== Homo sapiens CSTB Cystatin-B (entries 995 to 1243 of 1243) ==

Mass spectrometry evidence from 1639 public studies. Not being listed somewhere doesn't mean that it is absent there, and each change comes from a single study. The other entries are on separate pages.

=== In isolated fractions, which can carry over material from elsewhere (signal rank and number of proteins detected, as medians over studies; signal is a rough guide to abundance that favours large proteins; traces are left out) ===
  angular gyrus, Sarkosyl-soluble fraction — no. 780 of 4000 (1 study)
  MDA-MB-231 cells, membranes — no. 830 of 4300 (1 study)
  HCT116 cells, nucleus — no. 750 of 3500 (1 study)
  BxPC-3 cells, culture medium — no. 650 of 2600 (1 study)
  MM.1S cells, cell surface — no. 690 of 2900 (1 study)
  HD-MB03 cells, nucleus — no. 600 of 2200 (1 study)
  HEK293T cells, mitochondria — no. 690 of 2800 (1 study)
  colorectal cancer cell lines, culture medium — no. 850 of 4100 (1 study)
  Man-13 embryonic stem cells, culture medium — no. 640 of 2300 (1 study)
  HCT116 cells, membranes — no. 850 of 3800 (1 study)
  ASC52telo cells, extracellular vesicles — no. 840 of 3700 (1 study)
  HEK293 cells, culture medium — no. 710 of 2500 (1 study)
  BLaER1 cells, chromatin — no. 1000 of 4800 (1 study)
  brain, sarkosyl-insoluble fraction — no. 730 of 2500 (1 study)
  naive pluripotent stem cells, chromatin — no. 1100 of 5600 (1 study)
  fibroblasts, cytosol (Homo sapiens with Murine respirovirus) — no. 1200 of 5900 (1 study)
  ascites, extracellular vesicles — no. 820 of 2900 (1 study)
  HEK293 cells, mitochondria — no. 1100 of 4900 (2 studies, 820 to 1300)
  BEAS-2B cells, cytoplasm — no. 960 of 3800 (1 study)
  iPSC-derived cardiac fibroblast matrix, decellularized extracellular matrix — no. 1200 of 5700 (1 study)
  HEK293 cells, soluble fraction — no. 1000 of 4300 (1 study)
  pancreatic cancer cell lines, cell surface — no. 940 of 3600 (1 study)
  cancer-associated fibroblasts, culture medium — no. 1000 of 4100 (1 study)
  fibroblasts, cytosol — no. 1300 of 6100 (1 study)
  iPSC-derived astrocytes, extracellular vesicles — no. 1000 of 3600 (1 study)
  lung cancer cell lines, culture medium — no. 1100 of 4100 (1 study)
  retinal pigment epithelium, mitochondria-enriched fraction — no. 1100 of 4100 (1 study)
  U2OS cells, mitochondrial membranes — no. 1000 of 3600 (1 study)
  brain white matter, myelin — no. 1200 of 4600 (1 study)
  LAPC-4 cells, extracellular vesicles — no. 1400 of 5600 (1 study)
  retina, RIPA buffer extract — no. 1300 of 4600 (1 study)
  metastatic melanoma tissue, extracellular vesicles — no. 1600 of 6000 (1 study)
  angular gyrus, sarkosyl-insoluble fraction — no. 2000 of 7500 (1 study)

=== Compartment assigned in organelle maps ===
  cytosol — U2OS cells, HFFF2 cells, HEK293 cells, SGBS adipocytes, SGBS preadipocytes, THP-1 cells, A549 cells
  cytoplasm — MRC-5 cells, fibroblasts, liver

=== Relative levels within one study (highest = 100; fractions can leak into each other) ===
  haematopoietic and lymphoid cancer cell lines 100, skin cancer cell lines 88, prostate cancer cell lines 87, large intestine cancer cell lines 69, down to biliary tract cancer cell lines 24
  BT-549 cells 100, HCC70 cells 62, HCC1937 cells 59, HCC1187 cells 52, down to LCC2 cells 32
  HCC1143 cells 100, SUM149PT cells 73, BT-20 cells 59, MCF7 cells 49, down to HCC38 cells 37
  BT-549 cells 100, HCC1937 cells 88, MDA-MB-468 cells 68, SUM185PE cells 66, down to MDA-MB-453 cells 45
  foreskin fibroblasts 100, induced pluripotent stem cells 45, embryoid bodies 35
  HT-29 cells 100, induced pluripotent stem cells 47, RKO cells 44
  foreskin fibroblasts 100, embryoid bodies 47, embryonic stem cells 45
  foreskin fibroblasts 100, embryoid bodies 58, embryonic stem cells 55
  Caki-2 cells 100, A-498 cells 70, ACHN cells 22, ECRF24 cells 18, down to Caki-1 cells 16
  TOM-1 cells cell surface 100, BV-173 cells cell surface 52, SUP-B15 cells cell surface 19, KOPN-8 cells cell surface 9, down to RS4;11 cells cell surface 5
  epidermis 100, stratum corneum 62, subcutis 34, dermis 31
  SET-2 cells 100, Mono-Mac-6 cells 77, MM6 cells 73, U-937 cells 68, down to HL-60 cells 3
  G-361 cells 100, SK-MEL-3 cells 69, SK-MEL-1 cells 67, SH-4 cells 36, down to RPMI-7951 cells 11
  TALL-104 cells 100, CCRF-HSB-2 cells 80, NALM-16 cells 64, PEER cells 59, down to HPB-ALL cells 19
  TT cells 100, COR-L24 cells 82, SU.86.86 cells 74, KYSE-270 cells 26
  foreskin fibroblasts 100, 2102Ep cells 41, embryonic stem cells 29
  MKN cells 100, NUGC cells 18, HFE cells 5
  fractions of trophectoderm stem cells: extracellular vesicles 100, whole 60
  CAL-33 cells 100, HEK293T cells 60, SK-N-AS cells 37, Jurkat cells 36
  adipocytes 100, white adipose tissue 81, stromal vascular fraction 44
  HEK293T cells 100, RPE1 cells 95, HCT116 cells 83, U2OS cells 53
  PLC/PRF/5 cells 100, SNU-182 cells 50, HLF cells 43, HLE cells 40, down to Huh7 cells 15
  A431 cells 100, MCF7 cells 94, NCI-H2030 cells 91, LPS141 cells 73, down to Jurkat cells 46
  MM.1S cells extracellular vesicles 100, U266 cells extracellular vesicles 12, H929 cells extracellular vesicles 4
  HPAC cells 100, PANC-1 cells 31, SW1990 cells 30, AsPC-1 cells 29, down to MIA PaCa-2 cells 21
  PLC/PRF/5 cells 100, SNU-182 cells 49, HLF cells 43, HLE cells 40, down to PH5CH-LTm cells 12
  NCI-H1975 cells culture medium 100, NCI-H1437 cells culture medium 33, NCI-H23 cells culture medium 18
  GIN31 cells 100, GIN8 cells 53, GIN28 cells 41, astrocytes 38
  GIN31 cells membranes 100, GIN8 cells membranes 53, astrocytes membranes 29, GIN28 cells membranes 22
  JHOC-5 cells 100, SK-OV-3 cells 69, OVSAHO cells 45, KURAMOCHI cells 45, down to ES-2 cells 28
  fractions of neural stem cells: cytosol 100, whole 66, nucleus 27
  MOLM-16 cells 100, NOMO-1 cells 40, K562 cells 28
  BT-549 cells 100, MDA-MB-231 cells 58, MCF10A cells 47
  fractions of HEK293T cells: whole 100, microsomes 59, REEP5-positive ER membrane vesicles 57
  fractions of aorta: whole extract 100, heparin cation exchange peak 64, anion exchange late peak 9
  fractions of MDA-MB-231 cells: large extracellular vesicles 100, blebbisomes 76, motile vesicles 68, small extracellular vesicles 26

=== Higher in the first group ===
  vemurafenib (24 h) vs untreated [human A375 melanoma cells]: 1.6-fold (n=3)
  nsp15 H235A EndoU mutant vs wild-type SARS-CoV-2 (72 h) [human stem cell-derived lung alveolar type II epithelial cells]: 1.5-fold (n=3)
  about 26 weeks vs about 20 weeks of gestation [albumin-depleted amniotic fluid from pregnant women]: 1.6-fold (n=7)
  about 31-33 weeks vs about 20 weeks of gestation [albumin-depleted amniotic fluid from pregnant women]: 4.8-fold (n=7)
  about 31-33 weeks vs about 26 weeks of gestation [albumin-depleted amniotic fluid from pregnant women]: 2.6-fold (n=7)
  term vs second trimester gestation [extracellular vesicles isolated from human amniotic fluid]: 2.2-fold (n=6)
  24 h after induction vs uninduced, both DMSO vehicle [chromatin fraction of human BLaER1 cells]: 2.4-fold (n=3)
  activated platelet-rich plasma vs platelet-poor plasma [blood plasma fractions of elderly patients after depletion of abundant proteins]: 2.3-fold (n=32)
  7 days storage vs immediate processing, citrate tube [large extracellular vesicles isolated from blood plasma of healthy adults]: quantified only in Citrate 7 d (n=3)
  BT-549 triple-negative breast cancer cells vs non-tumorigenic MCF-10A cells [human BT-549 breast cancer cells vs human MCF-10A breast epithelial cells]: 2.1-fold (n=9)
  RS-35d (20 µM, 24 h) vs DMSO vehicle [human BxPC-3 pancreatic ductal adenocarcinoma cells]: 2.4-fold (n=3)
  3D culture vs 2D culture [human C3A hepatocellular carcinoma cells]: 1.8-fold (n=3)
  SARS-CoV-2 infection (24 h) vs mock [human Calu-3 cells]: 2.5-fold (n=3)
  hESC-macrophage engraftment vs no macrophages, day 3 [engineered cardiac microtissues from human embryonic stem cell-derived cardiomyocytes and fibroblasts]: 4.1-fold (n=7)
  hESC-macrophage engraftment vs no macrophages, day 14 [engineered cardiac microtissues from human embryonic stem cell-derived cardiomyocytes and fibroblasts]: 4.1-fold (n=9)
  directed maturation protocol vs serum-free protocol [human pluripotent stem cell-derived cardiac organoids]: 1.5-fold (n=4)
  differentiated cells vs stem cells [differentiated epithelial cells of human colon organoids grown in vitro vs stem cells of human colon organoids grown in vitro]: 1.7-fold (n=3)
  L37AY40A mutant anastellin (30 µM, 24 h) vs untreated [conditioned basal media from primary human coronary artery smooth muscle cells]: 3.6-fold (n=3)
  Torin plus ATR inhibitor vs Torin alone [cultured human cells (FamB set)]: 1.5-fold (n=4)
  120 days of differentiation vs undifferentiated stem cells [human neocortex-derived neuroepithelial stem cell cultures]: 1.7-fold (n=2)
  neoplastic parenchyma vs histologically healthy acinar parenchyma [microdissected parenchymal regions of pancreas from pancreatic ductal adenocarcinoma patients]: 1.8-fold (n=9)
  TGFB1 (10 ng/mL, 48 h) vs untreated [human HCCLM3 hepatocellular carcinoma cells]: 2.2-fold (n=3)
  TSPAN2 overexpression vs CD63 overexpression [extracellular vesicles from human HEK-293T cells]: 1.6-fold (n=3)
  day 12 of hepatogenic differentiation vs day 0 undifferentiated [human induced pluripotent stem cells undergoing hepatogenic differentiation]: 2.3-fold (n=4)
  day 12 of HC3X differentiation vs day 0 undifferentiated [human induced pluripotent stem cells undergoing hepatogenic differentiation]: 3.4-fold (n=4)
  day 20 of HC3X differentiation vs day 0 undifferentiated [human induced pluripotent stem cells undergoing hepatogenic differentiation]: 3.7-fold (n=4)
  HNF4A DNA-binding domain deletion vs wild type, at day 16 [immature hepatocytes (day 16 of differentiation) derived from human embryonic stem cells]: 2.1-fold (n=4)
  sodium butyrate (0.5 mM, 5 days) vs undifferentiated [human HL-60 clone 15 cells]: 2-fold (n=4)
  sodium butyrate plus IL-5 (5 days) vs undifferentiated [human HL-60 clone 15 cells]: 1.7-fold (n=4)
  ionizing radiation-induced senescence vs proliferating cells [human hTERT RPE-1 retinal pigment epithelial cells]: 1.9-fold (n=4)
  Zika virus infection vs mock, in empty-vector control cells [human Huh7.5 hepatoma cells transduced with lentivirus]: 1.9-fold (n=4)
  replicative senescent vs proliferative [NP-40-insoluble fraction of human IMR90 lung fibroblasts]: 2.7-fold (n=4)
  replicative senescent vs proliferative, both ATP-supplemented [NP-40-insoluble fraction of human IMR90 lung fibroblasts]: 1.6-fold (n=4)
  Inflachromene (5 days) vs untreated [proliferative early-passage human IMR90 lung fibroblasts]: 2-fold (n=3)
  Ngn2-induced neurons (18 days) vs hiPSCs [human hiPSC-derived Ngn2-induced neurons vs human hiPSCs]: 5-fold (n=2)
  day 17 of differentiation vs day 0 [human induced pluripotent stem cells differentiated into keratinocytes in culture]: 2.2-fold (n=5)
  CTL019 CAR-T cells (3 days) vs no CAR-T cells, non-targeting control [human JeKo-1 mantle cell lymphoma cells with CRISPR activation]: 1.7-fold (n=3)
  ATP6V1E1 knockdown vs non-targeting control [lysosomes isolated by Lyso-IP from human K562 CRISPRi cells (total lysosomal extract)]: 2.1-fold (n=3)
  hepatocellular carcinoma tumor vs matched adjacent non-tumor tissue [liver tissue of hepatocellular carcinoma patients]: 1.9-fold (n=8)
  severe alcohol-related hepatitis vs healthy liver [RIPA-soluble protein fraction of human liver tissue]: 1.5-fold (n=11)
  alcohol-related cirrhosis vs healthy liver [RIPA-soluble protein fraction of human liver tissue]: 1.8-fold (n=11)
  day 15 of differentiation vs day 0, wild type [human LUHMES cells differentiated towards neurons in culture]: 2-fold (n=3)
  fibrotic uninvolved airways vs non-fibrotic control airways [airway cells laser-microdissected from human lung tissue sections]: 2.1-fold (n=6)
  fibrotic honeycomb airways vs non-fibrotic control airways [airway cells laser-microdissected from human lung tissue sections]: 2.6-fold (n=6)
  M1 macrophages vs monocytes [monocyte-derived myeloid cells from healthy human blood donors vs monocytes from healthy human blood donors]: 17-fold (n=3)
  M2 macrophages vs monocytes [monocyte-derived myeloid cells from healthy human blood donors vs monocytes from healthy human blood donors]: 17-fold (n=3)
  long-term estrogen-deprived (LTED) cells in their own estrogen-free medium vs parental cells in normal medium [human MCF7 breast cancer cells]: 1.6-fold (n=3)
  palbociclib (7 days) vs DMSO, serum-free medium for the last 24 h [human MDA-MB-231 breast cancer cells]: 1.5-fold (n=3)
  palbociclib (7 days) vs DMSO [serum-free culture medium of human MDA-MB-231 breast cancer cells]: 1.9-fold (n=3)
  formalin-fixed paraffin-embedded vs fresh frozen preservation [WHO grade I meningioma tumour tissue from patients]: 2.2-fold (n=8)
  PMA (96 h) vs untreated [human MO3.13 oligodendroglial cell line]: 1.7-fold (n=3)
  day 10 vs day 1 of differentiation, with IGF1 [primary human myotubes differentiated in culture from skeletal muscle myoblasts in serum-free medium]: 1.8-fold (n=4)
  DOT1L inhibitor plus EZH2 inhibitor vs DMSO [human OCI-Ly18 diffuse large B cell lymphoma cells]: 1.7-fold (n=4)
  pancreatic ductal adenocarcinoma vs normal [formalin-fixed paraffin-embedded pancreas tissue from people]: 2.3-fold (n=9)
  day 59 duct-like organoids vs day 13 pancreatic progenitors [pancreatic cells differentiated in vitro from human embryonic stem cell line HUES8]: 2.3-fold (n=3)
  long-term zinc treatment vs untreated [human PC-3 prostate cancer cells]: 1.7-fold (n=3)
  PC3 prostate cancer cells vs benign RWPE-1 cells, both in MEM [human PC3 prostate cancer cells vs human RWPE-1 benign prostate epithelial cells]: 4.4-fold (n=3)
  day 18 vs day 0 of neuronal induction, 2D culture [human ReNcell neural stem cells differentiated into neurons]: 1.9-fold (n=2)
  FLCN knockout vs FLCN wild-type [human RPTEC/TERT1 renal proximal tubular epithelial cells]: 2.5-fold (n=3)
  psoriatic lesional skin vs healthy skin [skin biopsies of human volunteers and psoriasis patients]: 1.5-fold (n=5)
  MZ1-resistant vs parental [human SUM159 breast cancer cells]: 2.2-fold (n=4)
  postoperative leakage vs no leakage, day 1 after surgery [postoperative abdominal drain fluid from patients after pancreatic surgery]: 1.8-fold (n=14)
  postoperative leakage vs no leakage, day 3 after surgery [postoperative abdominal drain fluid from patients after pancreatic surgery]: 1.7-fold (n=14)
  semantic dementia vs non-demented controls [laser-microdissected grey matter of temporal cortex from human post-mortem brain]: 1.9-fold (n=22)
  early-onset Alzheimer's disease vs age-matched cognitively unimpaired younger controls [post-mortem middle temporal lobe grey matter from human donors]: 3.2-fold (n=11)
  late-onset Alzheimer's disease vs age-matched cognitively unimpaired older controls [post-mortem middle temporal lobe grey matter from human donors]: 1.9-fold (n=31)
  TNF plus cycloheximide (24 h) vs before treatment [culture supernatant of human THP-1 cells]: 2.4-fold (n=4)
  PMA-differentiated M0 macrophages vs undifferentiated THP-1 monocytes [PMA-differentiated human THP-1 macrophages vs human THP-1 cells]: 4.7-fold (n=3)
  squamous cell carcinoma vs basal cell carcinoma [tumour interstitial fluid from human skin tumour biopsies]: 2.2-fold (n=7)
  CKD stage 5 vs healthy controls [urine of adult people]: 3.5-fold (n=6)
  CKD stage 5 vs CKD stage 1 [urine of adult people]: 8.2-fold (n=9)
  recipients 4 weeks after transplantation vs donors before transplantation [urine of people in living kidney transplantation]: 2.6-fold (n=23)
  reconditioning with whole blood vs decellularized [tissue-engineered human veins]: 3-fold (n=15)
  miR-141 overexpression vs scrambled control [human WPMY-1 prostate stromal cells]: 1.5-fold (n=3)

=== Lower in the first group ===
  ITM2B knockdown vs control [migrasomes purified from human 786-O renal carcinoma cells]: 1.7-fold (n=3)
  EBV infection (2 days) vs uninfected [primary B cells isolated from human peripheral blood and cultured]: 1.9-fold (n=3)
  EBV infection (4 days) vs uninfected [primary B cells isolated from human peripheral blood and cultured]: 2.1-fold (n=3)
  EBV infection (7 days) vs uninfected [primary B cells isolated from human peripheral blood and cultured]: 1.9-fold (n=3)
  EBV infection (14 days) vs uninfected [primary B cells isolated from human peripheral blood and cultured]: 1.6-fold (n=3)
  EBV infection (28 days) vs uninfected [primary B cells isolated from human peripheral blood and cultured]: 2-fold (n=3)
  4 months after COVID-19 vs acute phase [serum from human adults depleted of abundant proteins]: 2-fold (n=16)
  alpha variant SARS-CoV-2 (7 days) vs not infected [human Calu-3 lung adenocarcinoma cells]: 1.3-fold (n=3)
  neurons vs neural progenitor cells [cortical neurons differentiated from human induced pluripotent stem cells vs neural progenitor cells differentiated from human induced pluripotent stem cells]: 2-fold (n=6)
  active eosinophilic esophagitis vs controls without active disease [esophageal biopsies from people]: 3.2-fold (n=15)
  Barrett's esophagus vs normal esophagus [esophageal biopsies from humans]: 22-fold (n=5)
  eosinophilic esophagitis vs healthy control [esophageal epithelial biopsies from adults]: 2.4-fold (n=10)
  ATP5MG-tFT vs ILE-Deg-tFT expression [human HEK293 Flp-In T-REx cells]: 1.5-fold (n=4)
  ATPAF1, ATPAF2 and FMC1 triple knockout vs wild type [mitoplasts from human HEK293 cells]: 1.7-fold (n=2)
  serum-free substitute vs fetal bovine serum at seeding, 3 weeks culture [3D spheroids of primary human hepatocytes]: 1.5-fold (n=4)
  MG132 (from 2 h after infection) vs no MG132, in vaccinia virus infection at 12 h [human HFFF-TERT fibroblasts]: 1.5-fold (n=3)
  ATG12 knockout vs wild type [day-12 induced neurons derived from human H9 embryonic stem cells]: 1.4-fold (n=3)
  iPSC 201B7 vs parental dermal fibroblasts [human induced pluripotent stem cells 201B7 vs human dermal fibroblasts HDF1388 in culture]: 4.2-fold (n=3)
  day 3 of neuronal differentiation vs undifferentiated iPSCs [human KOLF2.1J iPSCs differentiated into neurons in culture]: 2.5-fold (n=5)
  HSV-1 (MOI 1, 5 days) vs mock infection [human iPSC-derived (KOLF2.1J) neurons differentiated for 21 days]: 2-fold (n=3)
  day 4 of differentiation vs day 0 iPSCs [human Ff-I01 iPSCs differentiated into hepatocyte-like cells in 2D culture]: 1.7-fold (n=2)
  day 7 of differentiation vs day 0 iPSCs [human Ff-I01 iPSCs differentiated into hepatocyte-like cells in 2D culture]: 2.6-fold (n=3)
  day 9 of differentiation vs day 0 iPSCs [human Ff-I01 iPSCs differentiated into hepatocyte-like cells in 2D culture]: 2.3-fold (n=3)
  day 11 of differentiation vs day 0 iPSCs [human Ff-I01 iPSCs differentiated into hepatocyte-like cells in 2D culture]: 2.5-fold (n=3); this study has 2 more such comparisons
  activation for 18 h vs unstimulated [human Jurkat T cells]: 2-fold (n=3)
  chronic BRAF-inhibitor resistant vs parental, both DMSO-treated [human K029A melanoma cells]: 3.3-fold (n=3)
  100 nM CG-428 (2 h) vs DMSO [human KM-12 colorectal cancer cells]: 1.9-fold (n=3)
  differentiation day 3 (72 h) vs proliferating myoblasts (day -1) [immortalized human KM155C25 skeletal muscle satellite cells]: 1.5-fold (n=3)
  differentiation day 4 (96 h) vs proliferating myoblasts (day -1) [immortalized human KM155C25 skeletal muscle satellite cells]: 1.5-fold (n=3)
  large cell neuroendocrine carcinoma vs adenocarcinoma [early-stage non-small cell lung cancer tumours]: 1.4-fold (n=10)
  co-culture with MDA-MB-231 cells (24 h, Transwell) vs culture alone [human MCF7 breast cancer cells]: 1.6-fold (n=3)
  interferon gamma (M1 polarisation) vs M-CSF-only control [surface proteins of human monocyte-derived macrophages differentiated in culture from CD14+ blood monocytes]: 1.5-fold (n=2)
  5 uM brequinar (24 h) vs DMSO [human PaTu-8902 pancreatic cancer cells]: 1.4-fold (n=3)
  48 h after enzymatic dissociation vs undissociated monolayer [human induced pluripotent stem cell-derived retinal pigment epithelium monolayers]: 1.3-fold (n=3)
  2 days after wounding vs 1 day after wounding [full-thickness skin biopsies from leg wounds of healthy older adults]: 1.6-fold (n=14)
  PRDX6 knockout vs wild type [human SNU475 hepatocarcinoma cells]: 1.8-fold (n=4)
  leiomyosarcoma vs undifferentiated pleomorphic sarcoma [formalin-fixed paraffin-embedded soft tissue sarcoma tumours from patients]: 1.6-fold (n=10)
  periprosthetic joint infection vs non-infectious arthroplasty failure [sonicate fluid from arthroplasty components removed at revision surgery from people]: 1.8-fold (n=24)
  Semliki Forest virus infection vs mock [human THP-1 cells]: 1.8-fold (n=4)
  U266 EVs vs MM.1s EVs [extracellular vesicles from human U266 multiple myeloma cells vs extracellular vesicles from human MM.1s multiple myeloma cells]: 6.7-fold (n=3)
  CPSF6 knockdown vs non-silencing control, both at 39 °C [human U-2 OS osteosarcoma cells]: 1.6-fold (n=4)
  GRASP55 knockout vs wild type [secreted proteins in culture medium of human WI-26 fibroblasts]: 1.5-fold (n=4)

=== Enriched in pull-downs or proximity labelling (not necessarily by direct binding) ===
  PLIN1-APEX2 labeling vs negative control without H2O2, both with forskolin [neutravidin pull-downs of biotinylated proteins from human adipocytes differentiated in culture from adipose-derived progenitor cells]: quantified only in PLIN1 Fsk (n=3)
  TMEM98-BirA* pull-down vs BirA* alone [streptavidin pull-downs of biotinylated proteins from human ARPE-19 cells stably expressing BirA* fusions]: 3.1-fold (n=3)
  biotin-labelled surface pull-down vs no-biotin control [surface-biotinylated proteins from immortalized human astrocyte cell line]: quantified only in Astro biotin (n=3)
  APEX-KCNK3 pull-down vs YFP or empty-vector control [streptavidin pull-downs of biotinylated proteins from human cells expressing APEX constructs]: 5.6-fold (n=3)
  PHB2-BirA*-Flag pull-down vs BirA*-Flag alone [streptavidin pull-downs from human cultured cells expressing BirA*-Flag fusions]: 3.5-fold (n=3)
  RBM42-APEX2 pull-down vs parental control without APEX2, both etoposide-treated [streptavidin pull-downs of biotinylated nuclear proteins from human HCT116 cells]: 3.6-fold (n=3)
  GATAD1 S102D pull-down vs non-induced control [anti-FLAG pull-downs from human Flp-In T-REx HEK-293 cells expressing BirA-FLAG-GATAD1]: 3.5-fold (n=3)
  APEX2-ULK1 vs APEX2 alone, both with FIP200 siRNA [APEX2 proximity-labelling streptavidin pull-downs from human HEK293 Flp-In T-REx cells]: 2.4-fold (n=3)
  GlcNAz labeling vs no GlcNAz [GlcNAz click-chemistry pull-downs from human HEK293T cells]: 6.2-fold (n=3)
  FLAG-YARS1 pull-down vs FLAG tag alone [anti-FLAG pull-downs from human HEK293T cells transfected with FLAG-tagged YARS1 vs anti-FLAG pull-downs from human HEK293T cells transfected with FLAG tag only]: 2.3-fold (n=3)
  HA-NS1 (F103/M106, G184) pull-down vs untransfected control [anti-HA pull-downs from human HEK293T cells]: 33-fold (n=4)
  full-length HA-NS1 (PR8, S103/I106, G184) pull-down vs untransfected control [anti-HA pull-downs from human HEK293T cells]: 2.8-fold (n=4)
  FLAG-TRAF7 WD40 pull-down vs empty FLAG vector, with Tri1 1-128-Strep co-expressed [anti-FLAG pull-downs from human HEK293T cells co-expressing Tri1 residues 1-128-Strep]: 2.5-fold (n=3)
  NUDT5 Y74F-3xFlag pull-down vs untagged control pull-down [anti-FLAG pull-downs from human HEK293T cells]: 2.5-fold (n=3, technical repeats)
  PRICKLE2 miniTurboID vs miniTurboID alone [streptavidin pull-downs of biotinylated proteins from human HEK293 T-REx cells expressing miniTurboID-V5]: 3.2-fold (n=5)
  3D spheroids (tumor-initiating cell enriched) vs 2D culture [human L3.6pl pancreatic cancer cells]: 1.9-fold (n=2)
  3D spheroids (tumor-initiating cell enriched) vs 2D culture [human L3.6sl pancreatic cancer cells]: 1.7-fold (n=2)
  3D spheres enriched for cancer stem cells vs adherent 2D culture [primary high-grade serous ovarian cancer cells derived from patient ascites and cultured ex vivo]: 2.2-fold (n=10)
  HA-FLAG-CCNF pull-down vs HA-FLAG-TBC1D7 pull-down [anti-HA pull-downs from human SH-SY5Y cells stably expressing HA-FLAG-tagged proteins]: 3.5-fold (n=3)
  Env BioID vs negative control [BioID proximity-labelled proteins from human T-REx HEK293 cells]: 8.3-fold (n=4)
  NS2A BioID vs negative control [BioID proximity-labelled proteins from human T-REx HEK293 cells]: 17-fold (n=3)
  NS4B BioID vs negative control [BioID proximity-labelled proteins from human T-REx HEK293 cells]: 10-fold (n=4)
  GFP-VPS4a pull-down vs GFP control pull-down [anti-GFP pull-downs from human U2OS cells]: 20-fold (n=3)
  FRS2-APEX2 pull-down vs FRS2-mNeonGreen no-APEX control, in serum-free medium [streptavidin pull-downs of biotin-phenol-labeled proteins from human UW228 medulloblastoma cells expressing FRS2 fusions]: 19-fold (n=3)

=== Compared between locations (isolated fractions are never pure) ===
  embryonal carcinoma cells vs foreskin fibroblasts [Homo sapiens]: 2.3-fold lower (n=3)
  primary adipocytes vs stromal vascular fraction [Homo sapiens]: 2.3-fold higher (n=7)
  anion exchange late peak vs early peak [guanidine-HCl extracts of thoracic aortic aneurysm tissue from patients]: 5.5-fold lower (n=3)
  anion exchange late peak vs protein extract [guanidine-HCl extracts of thoracic aortic aneurysm tissue from patients]: 11-fold lower (n=4)
  blood outgrowth endothelial cells vs umbilical vein endothelial cells, both untreated [Homo sapiens]: 1.7-fold higher (n=3)
  density fraction 4 (endo-lysosomal-enriched EVs) vs fraction 1 (plasma membrane-enriched EVs) [extracellular vesicles isolated by density gradient from postmortem brain tissue of individuals with Alzheimer's disease]: 1.5-fold lower (n=8)
  density fraction 8 vs fraction 1 [extracellular vesicles isolated by density gradient from postmortem brain tissue of individuals with Alzheimer's disease]: 1.8-fold lower (n=5)
  P1 subpopulation vs unfractionated bulk sEVs [Homo sapiens cardiac progenitor cells extracellular vesicles]: 2.4-fold higher (n=4)
  nucleus vs cytosol, resting cells [Homo sapiens CD4+ T cells]: 3.1-fold lower (n=3)
  membrane/organelle fraction vs cytosol, resting cells [Homo sapiens CD4+ T cells]: 2.9-fold lower (n=3)
  isolated cerebral vessels vs bulk cortical tissue [cortical brain tissue of healthy adult humans]: 3.2-fold lower (n=4)
  nucleus vs cytoplasm in mock-infected cells [Homo sapiens cultured cells]: 8.9-fold lower (n=4)
  embryonic stem cells vs foreskin fibroblasts [Homo sapiens]: 3.3-fold lower (n=3)
  fibroblasts vs embryonic stem cells [Homo sapiens]: 1.9-fold lower (n=3)
  fibroblasts vs iPSCs [Homo sapiens]: 2.2-fold higher (n=3)
  foreskin fibroblasts vs H9 embryonic stem cells [Homo sapiens]: 2.2-fold higher (n=3)
  foreskin fibroblasts vs HS980 embryonic stem cells [Homo sapiens]: 1.8-fold higher (n=3)
  nuclear vs cytoplasmic fraction, mock-infected [Homo sapiens foreskin fibroblasts]: 7.7-fold lower (n=3)
  yellow vs red HAVOC partition [FFPE IDH-wild-type glioblastoma tissue sections]: 1.8-fold higher (n=3)
  HBMEC/ciB vs hCMEC/D3 plasma membrane [Homo sapiens plasma membrane]: 1.5-fold higher (n=3)
  nuclear fraction vs cytoplasmic fraction [Homo sapiens HEK293F cells]: 5.6-fold lower (n=4)
  microsomes vs cell lysate [human HEK293T cells expressing cleavable epitope-tagged REEP5]: 1.7-fold lower (n=3)
  HepG2 cells vs PH5CH hepatocytes [Homo sapiens]: 1.6-fold lower (n=3)
  HT-29 cells vs iPSCs [Homo sapiens]: 2.1-fold higher (n=3)
  hiPS cells vs HEK293 cells, both carrying inducible KRAB-dCas9 [Homo sapiens]: 2-fold lower (n=3)
  low-density vs normal-density neutrophils, both from G-CSF-treated donors [Homo sapiens]: 2.2-fold lower (n=6)
  MoVes vs small EVs [extracellular vesicles from human MDA-MB-231 breast cancer cells]: 2.5-fold higher (n=3)
  nucleus vs whole cell input [human neural stem cells]: 2.4-fold lower (n=4)
  nucleus vs cytosol [human neural stem cells]: 3.7-fold lower (n=4)
  PC3 vs 22RV1 cells, both vehicle controls in full medium [Homo sapiens]: 1.9-fold higher (n=2)
  large extracellular vesicles vs cell lysate [human SW620 colorectal cancer cells]: 1.7-fold higher (n=3)
  fibroblast-like synoviocytes vs mesenchymal stromal cells [Homo sapiens]: 2.1-fold higher (n=5)
  extracellular vesicles vs whole cell lysate [Homo sapiens trophectoderm stem cells]: 1.8-fold higher (n=6)
  whole adipose tissue vs stromal vascular fraction [Homo sapiens]: 1.8-fold higher (n=7)

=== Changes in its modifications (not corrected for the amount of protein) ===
  K30 acetylation (P04080): HDAC3 knockout with catalytically inactive HDAC3 vs wild type [human HAP1 cells]: 1.5-fold lower (n=3)
  K39 acetylation (P04080): HDAC3 knockout with catalytically inactive HDAC3 vs wild type [human HAP1 cells]: 1.6-fold lower (n=3)
  K89 acetylation (P04080): HDAC3 knockout with catalytically inactive HDAC3 vs wild type [human HAP1 cells]: 1.7-fold lower (n=3)
  Y97 phosphotyrosine (P04080): ETC-159 (56 h) vs vehicle [orthotopic xenograft tumours of human HPAF-II pancreatic cancer cells in NSG mice]: 2-fold higher (n=5)